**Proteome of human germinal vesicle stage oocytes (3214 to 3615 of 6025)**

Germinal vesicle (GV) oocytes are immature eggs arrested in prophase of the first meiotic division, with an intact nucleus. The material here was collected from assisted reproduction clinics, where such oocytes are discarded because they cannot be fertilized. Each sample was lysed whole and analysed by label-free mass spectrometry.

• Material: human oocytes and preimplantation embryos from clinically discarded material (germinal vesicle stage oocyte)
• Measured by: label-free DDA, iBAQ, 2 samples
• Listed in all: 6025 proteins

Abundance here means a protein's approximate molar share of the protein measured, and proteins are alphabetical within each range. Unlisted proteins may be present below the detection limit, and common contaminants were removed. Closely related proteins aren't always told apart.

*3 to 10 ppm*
ABAT; ABHD17C; ACADSB; ACCSL; ADGRB2; AKT1S1; ALAS1; ALKBH5; ALKBH7.
ALPL; AMDHD2; ANAPC7; ANKFY1; ANKRD13A; ANKRD16; ANKRD27; ANKRD44; ANOS1.
AOX1; AP1S2; AP2A2; APRT; AQR; ARAP1; ARFGEF3; ARHGAP18; ARHGAP4.
ARHGAP44; ARHGAP8; ARHGEF18; ARID1A; ARID1B; ARID4A; ASPH; ASS1; ATF7.
ATM; ATPAF2; ATXN2L; B4GALT4; BACC1; BAX; BLOC1S1; BLOC1S3; BORCS7.
BSDC1; CALCOCO1; CAPRIN1; CARS2; CASP7; CCDC12; CCDC43; CCHCR1; CCN1.
CDC20; CDC73; CDH1; CEP104; CEP290; CEP57; CGNL1; CHD1; CHD3.
CHD6; CHMP1A; CHTOP; CKMT2; CLASP1; CLCN7; CLUH; COG4; COG5.
COG6; COIL; COL1A2; COMMD2; CPSF3; CR2; CRBN; CRIPTO/CRIPTO3; CRTAP.
CRYBG1; CSNK1D; CSTF2T; DBR1; DCX; DDI2; DDX28; DDX41; DHRS1.
DHX33; DNAJC21; DNAJC5; DNALI1; DPF2; DTNA; DTX4; DYM; DYSF.
ECPAS; EDRF1; EFS; EHD4; ELAPOR2; ELP3; EP300; ERAP1; EXOC6.
EXOC7; FADS3; FAM111B; FAM120B; FAM156A; FAM8A1; FASTKD1; FBXL18; FBXO6.
FKBP8; FUNDC2; FUT8; GALNS; GALNT16; GAN; GIGYF1; GINS1; GIT1.
GNB4; GNL3; GOLGA3; GSTA2/GSTA1/GSTA3; GTF2H4; H1-3; HACL1; HAUS4; HAX1.
HDAC5; HDAC7; HDLBP; HEBP2; HERC1; HERPUD2; HIRA; HLCS; HMCES.
HMMR; HS1BP3; IGF2R; IMPACT; INPPL1; IPO4; IRS2; ITPA; ITSN1.
JADE3; JMJD6; JUP; KDM2A; KDM6A; KHSRP; KIF1A; KIF23; KIF2C.
KLHDC4; KLHL4; KLHL5; KNOP1; KRIT1; KTI12; LAMB1; LARP4B; LAS1L.
LCT; LIG3; LNPEP; LPIN2; LRCH1; LRP12; LRRC20; LRRC49; LRRC8A.
LSG1; LSS; LZTFL1; LZTR1; MADD; MAN1A2; MAP3K3; MAP4K5; MAPK12.
MAPKAPK2; MASTL; MCUR1; MEST; METAP1; METTL25; MGA; MGAT1; MIA2.
MIS18A; MISP3; MMP14; MPRIP; MRPL48; MRPS26; MTMR6; MTREX; MYO18A.
NAA30; NAMPT; NBAS; NCALD; NCAPG; NCKAP5L; NCOA7; NDUFA11; NELFB.
NGLY1; NOS1; NRBP1; NRDC; NRP2; NSD2; NT5DC1; NUDT16; OXSM.
PAFAH2; PATZ1; PCGF2; PCM1; PDE4DIP; PDE7A; PDS5B; PELO; PGS1.
PHF19; PHF5A; PIF1; PIK3C2A; PIM2; PLCB3; PLCB4; PLCH1; PLOD2.
PLTP; PLXNB2; PML; PNMA1; POLG; POLR1C; POLR2E; POMGNT1; POMGNT2.
PPM1E; PPTC7; PRCP; PRDM2; PRKAA1; PRKCD; PRR11; PSIP1; PSME3.
PSME4; PSMG1; PTGES2; PTPN23; QSOX2; RABEPK; RACGAP1; RALGPS2; RAP2B.
RB1CC1; RBBP6; RBM25; RBM4; RECQL; RILPL1; RMDN1; RNF135; RP2.
RPAP1; RPE/RPEL1; RPP38; RRM1; RTKN2; SAC3D1; SALL2; SAP130; SARM1.
SART3; SASS6; SCAPER; SCO1; SDR39U1; SECISBP2; SEPTIN3; SF1; SF3A3.
SFXN3; SHC1; SHCBP1; SIDT2; SIN3A; SIPA1; SIPA1L1; SLC12A2; SLC2A8.
SLC41A3; SLC49A4; SLFN13; SMARCA1; SMC2; SMCHD1; SMYD5; SNAP29; SNAPIN.
SNRPB2; SNX6; SPC24; SPRYD7; SRBD1; SRSF4; SRXN1; SSNA1; STARD3.
STARD5; STARD7; STBD1; STK11; STK38; STX16; STYXL1; SUFU; SURF2.
SYMPK; SYN2; SYNJ1; SYT1; SYT6; TACC1; TAF1C; TAGLN3; TANC2.
TANGO2; TBC1D10B; TCAIM; TDRD7; TDRP; TESK1; TFRC; THEM4; THRAP3.
THTPA; TIMM22; TMED2; TMEM115; TMEM147; TMEM39B; TMEM59; TMEM63A; TNK1.
TNPO2; TNS1; TOMM40L; TOR4A; TRAM1; TRAPPC6A; TRIM23; TRIP12; TRUB2.
TSR3; TTC7B; TTLL5; TUT4; TXNL4A; UBE3A; UCK1; URB1; USP39.
UTRN; VIPAS39; VRK1; WARS2; WASF2; WBP4; WDR70; WNK3; WRAP73.
WWC2; XPO4; XPO5; XRCC1; XYLB; YIPF6; YTHDF3; ZCCHC4; ZFYVE21.
ZMAT5; ZNF146; ZNF185; ZNF529; ZNF697; ZNF706.